Title: Glycine max LOC100812294, Glutamine cyclotransferase

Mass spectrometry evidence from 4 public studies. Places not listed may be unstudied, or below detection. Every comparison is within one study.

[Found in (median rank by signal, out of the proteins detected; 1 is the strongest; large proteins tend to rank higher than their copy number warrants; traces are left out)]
- leaf (Glycine max with Tetranychus urticae) | rank 470 of 840 (1 study)
- leaf | rank 700 of 1800 (4 studies, 480 to 1200)

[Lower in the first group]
- first trifoliate leaves of soybean (Williams 82) seedlings grown hydroponically; low phosphate vs high phosphate: 1.8× (n=3)